SRP9 Signal recognition particle 9 kDa protein, Sus scrofa

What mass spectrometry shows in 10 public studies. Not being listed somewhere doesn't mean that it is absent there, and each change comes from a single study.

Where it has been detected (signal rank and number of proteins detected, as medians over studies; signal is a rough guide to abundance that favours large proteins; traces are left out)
pancreas: no. 1200 of 6500 (2 studies, 640 to 1800)
pancreatic ductal organoids: no. 2200 of 8300 (1 study)
duodenum: no. 1600 of 3500 (1 study)
stomach pylorus: no. 1500 of 3000 (1 study)
liver: no. 2100 of 5600 (1 study)
jejunum: no. 1800 of 3500 (1 study)
lung lower lobe: no. 1800 of 3200 (1 study)
lung: no. 2600 of 6100 (1 study)
anterior pituitary cells: no. 3000 of 6400 (1 study)
lung: no. 2600 of 4600 (1 study)
longissimus dorsi muscle: no. 2800 of 5100 (1 study)